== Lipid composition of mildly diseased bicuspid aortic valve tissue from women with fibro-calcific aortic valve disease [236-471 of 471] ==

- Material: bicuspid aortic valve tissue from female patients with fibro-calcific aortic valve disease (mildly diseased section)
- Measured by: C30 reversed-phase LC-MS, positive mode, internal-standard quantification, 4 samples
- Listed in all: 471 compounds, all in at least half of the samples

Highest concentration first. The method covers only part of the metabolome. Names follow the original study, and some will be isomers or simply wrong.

- PC 16:1_18:2
- DG 18:0_22:5
- PE P-16:0_16:0
- PI 18:0_22:4
- LPE 16:0
- PE P-18:0_16:0
- GM3 18:1;O2/16:0
- LPC 17:0
- DG 16:0_16:0
- Hex2Cer 18:1;O2/24:2 [seen in 3 of 4]
- PI 18:0_22:5
- Cer 18:1;O/24:0
- TG 50:5
- PE 16:0_20:3
- SM 37:2;O2
- GM3 18:1;O2/18:0
- PE 16:0_16:0
- TG 42:0
- TG 48:4
- LPC 20:4
- DG 40:6
- SM 32:0;O2
- DG 34:3
- Cer 18:1;O2/20:0
- TG 44:2
- LPC P-16:0
- SM 35:2;O2
- Cer 18:1;O/24:1
- TG 46:3
- Cer 18:1;O/22:0
- PC 18:1_20:1
- PC 16:0_17:1
- SM 32:2;O2
- DG 16:0_18:0
- CL 72:6
- PE 18:1_20:1
- TG 53:5 [seen in 3 of 4]
- TG 45:0
- PI 17:0_20:4
- TG 51:4
- PE P-20:0_22:5
- SM 36:3;O2
- TG 55:6
- TG 42:1
- TG 55:5
- Hex2Cer 18:1;O2/18:0
- SM 40:1;O3
- PC 16:1_20:4
- TG 49:3
- PI 18:0_22:6
- LPC P-18:0
- Cer 16:1;O2/24:1
- PE 18:1_20:0 [seen in 3 of 4]
- SM 35:0;O2
- TG 56:9
- Cer 17:1;O2/24:1
- TG 47:2
- GM3 41:1;O2
- PE 16:0_18:0
- Cer 16:1;O2/24:0
- LPC O-18:0
- Cer 16:1;O2/22:0
- PE 18:1_22:1
- PC 20:4_20:4
- TG 60:8
- Cer 18:2;O2/16:0
- TG 40:0
- PG 18:1_22:6
- PG 18:1_20:4
- PI 16:0_16:0
- Cer 18:1;O2/26:1
- SM 50:2;O3
- CL 74:10
- SM 31:1;O2
- Hex2Cer 18:1;O2/20:0 [seen in 3 of 4]
- PE P-18:0_20:3
- PG 18:1_22:5
- LPC 20:3
- PE 18:0_20:1
- SM 44:4;O2
- PE 18:2_20:4
- TG 45:1
- Cer 19:1;O2/24:0
- SM 34:0;O3
- PG 18:2_22:6
- Cer 39:1;O2
- DG 17:0_20:4
- GM3 38:1;O2
- TG 54:8
- SM 52:2;O3 [seen in 3 of 4]
- Cer 18:0;O/24:0 [seen in 3 of 4]
- TG 60:7
- PI 16:0_16:1
- Cer 18:0;O2/24:0
- Cer 18:2;O2/23:0
- Hex2Cer 18:2;O2/16:0 [seen in 3 of 4]
- TG 55:4
- SM 34:2;O3
- PE P-20:0_22:6 [seen in 3 of 4]
- PC 20:3_20:4
- Cer 18:2;O2/24:2
- Cer 18:2;O2/18:0
- DG 32:1
- LPE 18:2
- TG 36:0
- Cer 44:3;O2
- SM 36:1;O3
- Cer 18:1;O/20:0
- LPE 22:4
- PG 18:1_22:4
- Cer 18:1;O2/26:0
- LPC 14:0
- Cer 19:1;O2/24:1
- SM 33:0;O2
- LPE 22:6
- TG 38:0
- TG 43:0
- LPC 16:1
- Cer 18:0;O/22:0 [seen in 3 of 4]
- Cer 18:0;O2/22:0
- SM 33:2;O2
- CL 70:7
- PI 16:0_22:6
- Cer 18:0;O2/16:0
- GM3 40:2;O2
- DG 18:1_20:1
- Cer 18:2;O2/20:0
- Cer 18:1;O/18:0
- Hex2Cer 18:2;O2/22:0 [seen in 3 of 4]
- TG 42:2
- TG 52:7
- TG 57:6
- TG 34:0
- Cer 18:0;O/24:1
- GM3 44:2;O2
- Cer 18:1;O2/25:1
- Cer 33:1;O2
- Cer 35:1;O2
- TG 40:1
- DG 36:5
- SM 52:3;O3 [seen in 3 of 4]
- Cer 18:1;O2/19:0
- PE O-20:0_20:4
- PE 18:1_24:0
- Cer 18:1;O/23:0
- SM 32:1;O3
- LPI 18:0
- TG 50:6
- TG 44:3
- LPC 20:1
- SM 54:2;O3 [seen in 3 of 4]
- SM 33:1;O3
- Cer 19:1;O2/22:0
- PE 18:2_20:0
- SM 42:1;O4 [seen in 3 of 4]
- GM3 44:1;O2
- Cer 18:0;O3/24:1
- LPC 20:2
- SM 36:2;O3 [seen in 3 of 4]
- GM3 36:2;O2
- LPC 20:0
- TG 53:6 [seen in 3 of 4]
- TG 62:9
- DG 33:1
- Cer 18:0;O2/18:0
- Cer 18:0;O3/24:0
- LPC 22:6
- TG 43:1
- TG 55:7
- Hex1Cer 18:1;O2/25:0 [seen in 3 of 4]
- PE 18:0_20:2 [seen in 3 of 4]
- TG 46:4
- TG 51:5
- TG 45:2
- PI 17:0_18:2
- GM3 38:2;O2
- GM3 40:0;O2
- PE 18:1_24:1
- Cer 18:1;O2/22:2
- LPS 18:0
- Hex1Cer 19:1;O2/24:0 [seen in 3 of 4]
- Cer 18:0;O2/23:0
- PI 20:4_20:4
- TG 47:3
- PG 20:4_20:4
- TG 57:7 [seen in 3 of 4]
- GM3 39:1;O2
- Hex3Cer 32:1;O2
- SM 34:3;O2
- LPC O-20:0 [seen in 3 of 4]
- SM 42:3;O3 [seen in 3 of 4]
- TG 40:2
- TG 41:1
- Cer 19:0;O/24:0 [seen in 3 of 4]
- Cer 18:0;O2/20:0
- Cer 18:0;O3/22:0
- LPC 22:5
- LPC 22:4 [seen in 3 of 4]
- TG 41:0
- Cer 17:0;O/24:0
- PE 16:0_20:5
- GM3 34:2;O2
- Cer 17:1;O2/20:0
- GM3 34:0;O2 [seen in 3 of 4]
- Cer 18:0;O/20:0
- Hex1Cer 33:1;O2 [seen in 3 of 4]
- LPS 18:1
- Hex1Cer 32:1;O2
- SM 35:1;O3
- TG 60:9
- Cer 18:0;O3/23:0
- Cer 18:0;O3/24:0;O
- Cer 20:0;O/22:0
- GM3 36:0;O2
- SM 34:0;O4 [seen in 3 of 4]
- SM 30:0;O2
- Cer 18:0;O/16:0
- LPC 17:1
- LPC 24:1 [seen in 3 of 4]
- SM 34:1;O4
- Cer 18:0;O/23:0 [seen in 3 of 4]
- SM 28:1;O2 [seen in 3 of 4]
- Cer 18:2;O2/14:0 [seen in 3 of 4]
- TG 59:7 [seen in 3 of 4]
- Cer 17:0;O3/24:1
- Cer 17:0;O3/24:0 [seen in 3 of 4]
- TG 52:8
- Cer 16:1;O2/24:2
- LPI 20:4
- LPI 18:1
- TG 50:7
- SM 32:0;O3 [seen in 3 of 4]
- TG 44:4
- LPS 20:4
- TG 57:9 [seen in 3 of 4]
- Cer 18:0;O4/24:0 [seen in 3 of 4]